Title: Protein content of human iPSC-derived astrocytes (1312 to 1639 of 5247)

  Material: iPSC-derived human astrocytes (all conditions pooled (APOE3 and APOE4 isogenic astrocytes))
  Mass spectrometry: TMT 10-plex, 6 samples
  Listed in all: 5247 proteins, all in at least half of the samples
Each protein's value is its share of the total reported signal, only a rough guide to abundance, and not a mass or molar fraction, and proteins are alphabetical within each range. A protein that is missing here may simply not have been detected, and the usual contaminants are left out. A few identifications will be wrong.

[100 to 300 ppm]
  ACP2 (Lysosomal acid phosphatase) [P11117]
  ACTL6A (Actin-like protein 6A) [O96019]
  AGPAT4 (1-acyl-sn-glycerol-3-phosphate acyltransferase delta) [Q9NRZ5]
  AP3B1 (AP-3 complex subunit beta-1) [O00203]
  APOE (Apolipoprotein E) [P02649]
  APOO (MICOS complex subunit MIC26) [Q9BUR5]
  ARL1 (ADP-ribosylation factor-like protein 1) [P40616]
  ARPC5L (Actin-related protein 2/3 complex subunit 5-like protein) [Q9BPX5]
  ATP5MK (ATP synthase F(0) complex subunit k, mitochondrial) [Q96IX5]
  ATP6V0D1 (V-type proton ATPase subunit d 1) [P61421]
  BBS9 (Protein PTHB1) [Q3SYG4]
  BCKDHB (2-oxoisovalerate dehydrogenase subunit beta, mitochondrial) [P21953]
  CAPRIN1 (Caprin-1) [Q14444]
  CDS2 (Phosphatidate cytidylyltransferase 2) [O95674]
  CFL2 (Cofilin-2) [Q9Y281]
  CNPY2 (Protein canopy homolog 2) [Q9Y2B0]
  CNPY4 (Protein canopy homolog 4) [Q8N129]
  CORO7/PAM16 (Coronin-7) [P57737]
  COX6C (Cytochrome c oxidase subunit 6C) [P09669]
  CPD (Carboxypeptidase D) [O75976]
  CPXM1 (Probable carboxypeptidase X1) [Q96SM3]
  DAB2 (Disabled homolog 2) [P98082]
  DAD1 (Dolichyl-diphosphooligosaccharide--protein glycosyltransferase subunit DAD1) [P61803]
  DCAKD (Dephospho-CoA kinase domain-containing protein) [Q8WVC6]
  DGLUCY (D-glutamate cyclase, mitochondrial) [Q7Z3D6]
  DNAJC11 (DnaJ homolog subfamily C member 11) [Q9NVH1]
  DPYSL4 (Dihydropyrimidinase-related protein 4) [O14531]
  DTNA (Dystrobrevin alpha) [Q9Y4J8]
  DTX3L (E3 ubiquitin-protein ligase DTX3L) [Q8TDB6]
  DYNC1LI1 (Cytoplasmic dynein 1 light intermediate chain 1) [Q9Y6G9]
  EIF3B (Eukaryotic translation initiation factor 3 subunit B) [P55884]
  EIF3D (Eukaryotic translation initiation factor 3 subunit D) [O15371]
  EMC7 (Endoplasmic reticulum membrane protein complex subunit 7) [Q9NPA0]
  EPHA2 (Ephrin type-A receptor 2) [P29317]
  EPS15 (Epidermal growth factor receptor substrate 15) [P42566]
  EXT2 (Exostosin-2) [Q93063]
  FLII (Protein flightless-1 homolog) [Q13045]
  FXR1 (RNA-binding protein FXR1) [P51114]
  GBP1 (Guanylate-binding protein 1) [P32455]
  GDPD1 (Lysophospholipase D GDPD1) [Q8N9F7]
  GLO1 (Lactoylglutathione lyase) [Q04760]
  GNG5 (Guanine nucleotide-binding protein G(I)/G(S)/G(O) subunit gamma-5) [P63218]
  GNL3 (Guanine nucleotide-binding protein-like 3) [Q9BVP2]
  GPC1 (Glypican-1) [P35052]
  GTPBP10 (GTP-binding protein 10) [A4D1E9]
  H2BC9/H2BC15/H2BC4/… (Histone H2B type 1-H) [Q93079]
  HMGB3 (High mobility group protein B3) [O15347]
  HMOX2 (Heme oxygenase 2) [P30519]
  HTATIP2 (Protein HTATIP2) [Q9BUP3]
  IFIT3 (Interferon-induced protein with tetratricopeptide repeats 3) [O14879]
  INF2 (Inverted formin-2) [Q27J81]
  LIPA (Lysosomal acid lipase/cholesteryl ester hydrolase) [P38571]
  MAIP1 (m-AAA protease-interacting protein 1, mitochondrial) [Q8WWC4]
  MANBA (Beta-mannosidase) [O00462]
  MCM3 (DNA replication licensing factor MCM3) [P25205]
  MICOS13 (MICOS complex subunit MIC13) [Q5XKP0]
  MIF (Macrophage migration inhibitory factor) [P14174]
  MPDZ (Multiple PDZ domain protein) [O75970]
  MRPL27 (Large ribosomal subunit protein bL27m) [Q9P0M9]
  MRPL43 (Large ribosomal subunit protein mL43) [Q8N983]
  MRPL50 (Large ribosomal subunit protein mL50) [Q8N5N7]
  MSI2 (RNA-binding protein Musashi homolog 2) [Q96DH6]
  MTA1 (Metastasis-associated protein MTA1) [Q13330]
  MTREX (Exosome RNA helicase MTR4) [P42285]
  MYO18A (Unconventional myosin-XVIIIa) [Q92614]
  NAPA (Alpha-soluble NSF attachment protein) [P54920]
  NARS1 (Asparagine--tRNA ligase, cytoplasmic) [O43776]
  NASP (Nuclear autoantigenic sperm protein) [P49321]
  NBAS (NBAS subunit of NRZ tethering complex) [A2RRP1]
  NDUFS3 (NADH dehydrogenase [ubiquinone] iron-sulfur protein 3, mitochondrial) [O75489]
  NDUFS6 (NADH dehydrogenase [ubiquinone] iron-sulfur protein 6, mitochondrial) [O75380]
  NOVA2 (RNA-binding protein Nova-2) [Q9UNW9]
  NUP98 (Nuclear pore complex protein Nup98-Nup96) [P52948]
  PALS2 (Protein PALS2) [Q9NZW5]
  PCDHGA12 (Protocadherin gamma-A12) [O60330]
  PDCD11 (Protein RRP5 homolog) [Q14690]
  PPT1 (Palmitoyl-protein thioesterase 1) [P50897]
  PRP4K (Serine/threonine-protein kinase PRP4 homolog) [Q13523]
  PRPF31 (U4/U6 small nuclear ribonucleoprotein Prp31) [Q8WWY3]
  PRPF40A (Pre-mRNA-processing factor 40 homolog A) [O75400]
  PSMA3 (Proteasome subunit alpha type-3) [P25788]
  PYCR2 (Pyrroline-5-carboxylate reductase 2) [Q96C36]
  RAVER1 (Ribonucleoprotein PTB-binding 1) [Q8IY67]
  RBM17 (Splicing factor 45) [Q96I25]
  RBM8A (RNA-binding protein 8A) [Q9Y5S9]
  RPA1 (Replication protein A 70 kDa DNA-binding subunit) [P27694]
  RPS16 (Small ribosomal subunit protein uS9) [P62249]
  RPS24 (Small ribosomal subunit protein eS24) [P62847]
  RPS25 (Small ribosomal subunit protein eS25) [P62851]
  RPS26/RPS26P11 (Small ribosomal subunit protein eS26) [P62854]
  RPS5 (Small ribosomal subunit protein uS7) [P46782]
  RSF1 (Remodeling and spacing factor 1) [Q96T23]
  SAR1A (Small COPII coat GTPase SAR1A) [Q9NR31]
  SEC62 (Translocation protein SEC62) [Q99442]
  SF1 (Splicing factor 1) [Q15637]
  SH3BGRL (Adapter SH3BGRL) [O75368]
  SLC44A2 (Choline transporter-like protein 2) [Q8IWA5]
  SNRPA1 (U2 small nuclear ribonucleoprotein A') [P09661]
  SORT1 (Sortilin) [Q99523]
  SPART (Spartin) [Q8N0X7]
  SRC (Proto-oncogene tyrosine-protein kinase Src) [P12931]
  SRRM1 (Serine/arginine repetitive matrix protein 1) [Q8IYB3]
  SUMF2 (Inactive C-alpha-formylglycine-generating enzyme 2) [Q8NBJ7]
  TAP1 (Antigen peptide transporter 1) [Q03518]
  THNSL1 (Threonine synthase-like 1) [Q8IYQ7]
  TIMM13 (Mitochondrial import inner membrane translocase subunit Tim13) [Q9Y5L4]
  TM9SF4 (Transmembrane 9 superfamily member 4) [Q92544]
  TMX4 (Thioredoxin-related transmembrane protein 4) [Q9H1E5]
  TOR1A (Torsin-1A) [O14656]
  UBA6 (Ubiquitin-like modifier-activating enzyme 6) [A0AVT1]
  UBAP2L (Ubiquitin-associated protein 2-like) [Q14157]
  UQCRB (Cytochrome b-c1 complex subunit 7) [P14927]
  VARS1 (Valine--tRNA ligase) [P26640]
  VLDLR (Very low-density lipoprotein receptor) [P98155]
  WLS (Protein wntless homolog) [Q5T9L3]
  ZNF512 (Zinc finger protein 512) [Q96ME7]

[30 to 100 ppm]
  ABCC1 (Multidrug resistance-associated protein 1) [P33527]
  ABCE1 (ATP-binding cassette sub-family E member 1) [P61221]
  ACACA (Acetyl-CoA carboxylase 1) [Q13085]
  AFDN (Afadin) [P55196]
  AGA (N(4)-(beta-N-acetylglucosaminyl)-L-asparaginase) [P20933]
  AGPAT3 (1-acyl-sn-glycerol-3-phosphate acyltransferase gamma) [Q9NRZ7]
  AGPAT5 (1-acyl-sn-glycerol-3-phosphate acyltransferase epsilon) [Q9NUQ2]
  AIMP1 (Aminoacyl tRNA synthase complex-interacting multifunctional protein 1) [Q12904]
  AP3D1 (AP-3 complex subunit delta-1) [O14617]
  APOL2 (Apolipoprotein L2) [Q9BQE5]
  ARMCX1 (Armadillo repeat-containing X-linked protein 1) [Q9P291]
  ATL1 (Atlastin-1) [Q8WXF7]
  ATP6V1C1 (V-type proton ATPase subunit C 1) [P21283]
  BAIAP2 (BAR/IMD domain-containing adapter protein 2) [Q9UQB8]
  BLMH (Bleomycin hydrolase) [Q13867]
  BPHL (Serine hydrolase BPHL) [Q86WA6]
  BRIX1 (Ribosome biogenesis protein BRX1 homolog) [Q8TDN6]
  CAPN5 (Calpain-5) [O15484]
  CAPS (Calcyphosin) [Q13938]
  CBR4 (3-oxoacyl-[acyl-carrier-protein] reductase) [Q8N4T8]
  CD99L2 (CD99 antigen-like protein 2) [Q8TCZ2]
  CDC42EP4 (Cdc42 effector protein 4) [Q9H3Q1]
  CELSR2 (Cadherin EGF LAG seven-pass G-type receptor 2) [Q9HCU4]
  CEND1 (Cell cycle exit and neuronal differentiation protein 1) [Q8N111]
  CERS2 (Ceramide synthase 2) [Q96G23]
  CHD2 (Chromodomain-helicase-DNA-binding protein 2) [O14647]
  CHTOP (Chromatin target of PRMT1 protein) [Q9Y3Y2]
  CLCC1 (Chloride channel CLIC-like protein 1) [Q96S66]
  CLPTM1 (Putative lipid scramblase CLPTM1) [O96005]
  CMAS (N-acylneuraminate cytidylyltransferase) [Q8NFW8]
  CNOT1 (CCR4-NOT transcription complex subunit 1) [A5YKK6]
  COLGALT2 (Procollagen galactosyltransferase 2) [Q8IYK4]
  COPG1 (Coatomer subunit gamma-1) [Q9Y678]
  COX7A2L (Cytochrome c oxidase subunit 7A2-like, mitochondrial) [O14548]
  CPQ (Carboxypeptidase Q) [Q9Y646]
  CPVL (Probable serine carboxypeptidase CPVL) [Q9H3G5]
  CRB2 (Protein crumbs homolog 2) [Q5IJ48]
  CRIP2 (Cysteine-rich protein 2) [P52943]
  CUL4B (Cullin-4B) [Q13620]
  DHRS1 (Dehydrogenase/reductase SDR family member 1) [Q96LJ7]
  DHTKD1 (2-oxoadipate dehydrogenase complex component E1) [Q96HY7]
  DHX30 (ATP-dependent RNA helicase DHX30) [Q7L2E3]
  DKK3 (Dickkopf-related protein 3) [Q9UBP4]
  DNAJC5 (DnaJ homolog subfamily C member 5) [Q9H3Z4]
  DNM1L (Dynamin-1-like protein) [O00429]
  DYNLL2 (Dynein light chain 2, cytoplasmic) [Q96FJ2]
  EFHD1 (EF-hand domain-containing protein D1) [Q9BUP0]
  EHD2 (EH domain-containing protein 2) [Q9NZN4]
  EIF3C/EIF3CL (Eukaryotic translation initiation factor 3 subunit C) [Q99613]
  EIF3F (Eukaryotic translation initiation factor 3 subunit F) [O00303]
  EIF3J (Eukaryotic translation initiation factor 3 subunit J) [O75822]
  EIF3L (Eukaryotic translation initiation factor 3 subunit L) [Q9Y262]
  ELMOD2 (ELMO domain-containing protein 2) [Q8IZ81]
  ESYT2 (Extended synaptotagmin-2) [A0FGR8]
  ETHE1 (Persulfide dioxygenase ETHE1, mitochondrial) [O95571]
  FADS2 (Acyl-CoA 6-desaturase) [O95864]
  FAM3C (Protein FAM3C) [Q92520]
  FAT3 (Protocadherin Fat 3) [Q8TDW7]
  FERMT2 (Fermitin family homolog 2) [Q96AC1]
  FKBP4 (Peptidyl-prolyl cis-trans isomerase FKBP4) [Q02790]
  FUBP3 (Far upstream element-binding protein 3) [Q96I24]
  GALNT7 (N-acetylgalactosaminyltransferase 7) [Q86SF2]
  GFRA1 (GDNF family receptor alpha-1) [P56159]
  GIPC1 (PDZ domain-containing protein GIPC1) [O14908]
  GLYR1 (Cytokine-like nuclear factor N-PAC) [Q49A26]
  GNAI3 (Guanine nucleotide-binding protein G(i) subunit alpha-3) [P08754]
  GORASP2 (Golgi reassembly-stacking protein 2) [Q9H8Y8]
  GPX4 (Phospholipid hydroperoxide glutathione peroxidase GPX4) [P36969]
  HDGFL2 (Hepatoma-derived growth factor-related protein 2) [Q7Z4V5]
  HGS (Hepatocyte growth factor-regulated tyrosine kinase substrate) [O14964]
  HLA-DRA (HLA class II histocompatibility antigen, DR alpha chain) [P01903]
  HMGN1 (Non-histone chromosomal protein HMG-14) [P05114]
  HMGN5 (High mobility group nucleosome-binding domain-containing protein 5) [P82970]
  HMOX1 (Heme oxygenase 1) [P09601]
  HNRNPLL (Heterogeneous nuclear ribonucleoprotein L-like) [Q8WVV9]
  HPCAL1 (Hippocalcin-like protein 1) [P37235]
  HSD17B11 (Estradiol 17-beta-dehydrogenase 11) [Q8NBQ5]
  HSDL1 (Inactive hydroxysteroid dehydrogenase-like protein 1) [Q3SXM5]
  ICAM1 (Intercellular adhesion molecule 1) [P05362]
  IGF2BP1 (Insulin-like growth factor 2 mRNA-binding protein 1) [Q9NZI8]
  ITGA7 (Integrin alpha-7) [Q13683]
  JUP (Junction plakoglobin) [P14923]
  LEMD2 (LEM domain-containing protein 2) [Q8NC56]
  LIMS1 (LIM and senescent cell antigen-like-containing domain protein 1) [P48059]
  LMBRD1 (Lysosomal cobalamin transport escort protein LMBD1) [Q9NUN5]
  LRRC47 (Leucine-rich repeat-containing protein 47) [Q8N1G4]
  LRRC8A (Volume-regulated anion channel subunit LRRC8A) [Q8IWT6]
  MAGOH (Protein mago nashi homolog) [P61326]
  MAP2K2 (Dual specificity mitogen-activated protein kinase kinase 2) [P36507]
  MBOAT7 (Membrane-bound acylglycerophosphatidylinositol O-acyltransferase MBOAT7) [Q96N66]
  MCU (Calcium uniporter protein, mitochondrial) [Q8NE86]
  MECR (Enoyl-[acyl-carrier-protein] reductase, mitochondrial) [Q9BV79]
  MEST (Mesoderm-specific transcript homolog protein) [Q5EB52]
  MFF (Mitochondrial fission factor) [Q9GZY8]
  MFN2 (Mitofusin-2) [O95140]
  MFSD10 (Major facilitator superfamily domain-containing protein 10) [Q14728]
  MPDU1 (Mannose-P-dolichol utilization defect 1 protein) [O75352]
  MRE11 (Double-strand break repair protein MRE11) [P49959]
  MRPL13 (Large ribosomal subunit protein uL13m) [Q9BYD1]
  MRPL15 (Large ribosomal subunit protein uL15m) [Q9P015]
  MRPL19 (Large ribosomal subunit protein bL19m) [P49406]
  MRPL24 (Large ribosomal subunit protein uL24m) [Q96A35]
  MRPL37 (Large ribosomal subunit protein mL37) [Q9BZE1]
  MRPL46 (Large ribosomal subunit protein mL46) [Q9H2W6]
  MRPL47 (Large ribosomal subunit protein uL29m) [Q9HD33]
  MRPL57 (Large ribosomal subunit protein mL63) [Q9BQC6]
  MRPS17 (Small ribosomal subunit protein uS17m) [Q9Y2R5]
  MRPS23 (Small ribosomal subunit protein mS23) [Q9Y3D9]
  MRPS25 (Small ribosomal subunit protein mS25) [P82663]
  MRPS26 (Small ribosomal subunit protein mS26) [Q9BYN8]
  MTCH2 (Mitochondrial carrier homolog 2) [Q9Y6C9]
  MTIF2 (Translation initiation factor IF-2, mitochondrial) [P46199]
  MYH11 (Myosin-11) [P35749]
  MYO5A (Unconventional myosin-Va) [Q9Y4I1]
  NCBP1 (Nuclear cap-binding protein subunit 1) [Q09161]
  NENF (Neudesin) [Q9UMX5]
  NFIX (Nuclear factor 1 X-type) [Q14938]
  NFS1 (Cysteine desulfurase) [Q9Y697]
  NOC3L (Nucleolar complex protein 3 homolog) [Q8WTT2]
  NPC1 (NPC intracellular cholesterol transporter 1) [O15118]
  NRCAM (Neuronal cell adhesion molecule) [Q92823]
  NTPCR (Cancer-related nucleoside-triphosphatase) [Q9BSD7]
  NUP160 (Nuclear pore complex protein Nup160) [Q12769]
  OCIAD1 (OCIA domain-containing protein 1) [Q9NX40]
  OCIAD2 (OCIA domain-containing protein 2) [Q56VL3]
  P3H3 (Prolyl 3-hydroxylase 3) [Q8IVL6]
  PARP14 (Protein mono-ADP-ribosyltransferase PARP14) [Q460N5]
  PARP9 (Protein mono-ADP-ribosyltransferase PARP9) [Q8IXQ6]
  PCCB (Propionyl-CoA carboxylase beta chain, mitochondrial) [P05166]
  PELP1 (Proline-, glutamic acid- and leucine-rich protein 1) [Q8IZL8]
  PEX14 (Peroxisomal membrane protein PEX14) [O75381]
  PFKL (ATP-dependent 6-phosphofructokinase, liver type) [P17858]
  PGAM1 (Phosphoglycerate mutase 1) [P18669]
  PGLS (6-phosphogluconolactonase) [O95336]
  PLOD3 (Multifunctional procollagen lysine hydroxylase and glycosyltransferase LH3) [O60568]
  PLTP (Phospholipid transfer protein) [P55058]
  PNPLA6 (Patatin-like phospholipase domain-containing protein 6) [Q8IY17]
  PNPLA8 (Calcium-independent phospholipase A2-gamma) [Q9NP80]
  POLDIP3 (Polymerase delta-interacting protein 3) [Q9BY77]
  PPP1R9B (Neurabin-2) [Q96SB3]
  PRPSAP2 (Phosphoribosyl pyrophosphate synthase-associated protein 2) [O60256]
  PSMB1 (Proteasome subunit beta type-1) [P20618]
  PSMB5 (Proteasome subunit beta type-5) [P28074]
  PSMD8 (26S proteasome non-ATPase regulatory subunit 8) [P48556]
  PTPRE (Receptor-type tyrosine-protein phosphatase epsilon) [P23469]
  PTRH2 (Peptidyl-tRNA hydrolase 2, mitochondrial) [Q9Y3E5]
  QDPR (Dihydropteridine reductase) [P09417]
  QRSL1 (Glutamyl-tRNA(Gln) amidotransferase subunit A, mitochondrial) [Q9H0R6]
  RAB23 (Ras-related protein Rab-23) [Q9ULC3]
  RABGAP1L (Rab GTPase-activating protein 1-like) [Q5R372]
  RANBP1 (Ran-specific GTPase-activating protein) [P43487]
  RAP1GDS1 (Rap1 GTPase-GDP dissociation stimulator 1) [P52306]
  RBBP4 (Histone-binding protein RBBP4) [Q09028]
  RPS15A (Small ribosomal subunit protein uS8) [P62244]
  RRP12 (RRP12-like protein) [Q5JTH9]
  RTN1 (Reticulon-1) [Q16799]
  SARM1 (NAD(+) hydrolase SARM1) [Q6SZW1]
  SART3 (Spliceosome associated factor 3, U4/U6 recycling protein) [Q15020]
  SBDS (Ribosome maturation protein SBDS) [Q9Y3A5]
  SCD5 (Stearoyl-CoA desaturase 5) [Q86SK9]
  SDC2 (Syndecan-2) [P34741]
  SDF2L1 (Stromal cell-derived factor 2-like protein 1) [Q9HCN8]
  SEC23A (Protein transport protein Sec23A) [Q15436]
  SF3A3 (Splicing factor 3A subunit 3) [Q12874]
  SF3B6 (Splicing factor 3B subunit 6) [Q9Y3B4]
  SH3GLB1 (Endophilin-B1) [Q9Y371]
  SLC1A4 (Neutral amino acid transporter A) [P43007]
  SLC25A20 (Mitochondrial carnitine/acylcarnitine carrier protein) [O43772]
  SLC30A9 (Proton-coupled zinc antiporter SLC30A9, mitochondrial) [Q6PML9]
  SMARCB1 (SWI/SNF-related matrix-associated actin-dependent regulator of chromatin subfamily B member 1) [Q12824]
  SMARCE1 (SWI/SNF-related matrix-associated actin-dependent regulator of chromatin subfamily E member 1) [Q969G3]
  SNRPB2 (U2 small nuclear ribonucleoprotein B'') [P08579]
  SNU13 (NHP2-like protein 1) [P55769]
  SNX6 (Sorting nexin-6) [Q9UNH7]
  SNX8 (Sorting nexin-8) [Q9Y5X2]
  SOD1 (Superoxide dismutase [Cu-Zn]) [P00441]
  SPCS3 (Signal peptidase complex subunit 3) [P61009]
  SPTBN2 (Spectrin beta chain, non-erythrocytic 2) [O15020]
  SRSF4 (Serine/arginine-rich splicing factor 4) [Q08170]
  SRSF7 (Serine/arginine-rich splicing factor 7) [Q16629]
  STRAP (Serine-threonine kinase receptor-associated protein) [Q9Y3F4]
  SYNJ2BP (Synaptojanin-2-binding protein) [P57105]
  SYNPO (Synaptopodin) [Q8N3V7]
  TAPBP (Tapasin) [O15533]
  TARS2 (Threonine--tRNA ligase, mitochondrial) [Q9BW92]
  TBRG4 (FAST kinase domain-containing protein 4) [Q969Z0]
  TIMM9 (Mitochondrial import inner membrane translocase subunit Tim9) [Q9Y5J7]
  TLR3 (Toll-like receptor 3) [O15455]
  TM7SF2 (Delta(14)-sterol reductase TM7SF2) [O76062]
  TM9SF3 (Transmembrane 9 superfamily member 3) [Q9HD45]
  TMEM109 (Voltage-gated monoatomic cation channel TMEM109) [Q9BVC6]
  TMEM33 (Transmembrane protein 33) [P57088]
  TMEM65 (Transmembrane protein 65) [Q6PI78]
  TMTC3 (Protein O-mannosyl-transferase TMTC3) [Q6ZXV5]
  TNS3 (Tensin-3) [Q68CZ2]
  TSG101 (Tumor susceptibility gene 101 protein) [Q99816]
  TUBA1B (Tubulin alpha-1B chain) [P68363]
  TUBA4A (Tubulin alpha-4A chain) [P68366]
  U2AF1 (Splicing factor U2AF 35 kDa subunit) [Q01081]
  UBA2 (SUMO-activating enzyme subunit 2) [Q9UBT2]
  UBQLN1 (Ubiquilin-1) [Q9UMX0]
  UBTD1 (Ubiquitin domain-containing protein 1) [Q9HAC8]
  UFSP2 (Ufm1-specific protease 2) [Q9NUQ7]
  UGDH (UDP-glucose 6-dehydrogenase) [O60701]
  USP14 (Ubiquitin carboxyl-terminal hydrolase 14) [P54578]
  VAMP2 (Vesicle-associated membrane protein 2) [P63027]
  VANGL2 (Vang-like protein 2) [Q9ULK5]
  WDR44 (WD repeat-containing protein 44) [Q5JSH3]
  YLPM1 (YLP motif-containing protein 1) [P49750]
  YWHAB (14-3-3 protein beta/alpha) [P31946]
  ZC3HAV1 (Zinc finger CCCH-type antiviral protein 1) [Q7Z2W4]
  ZNF638 (Zinc finger protein 638) [Q14966]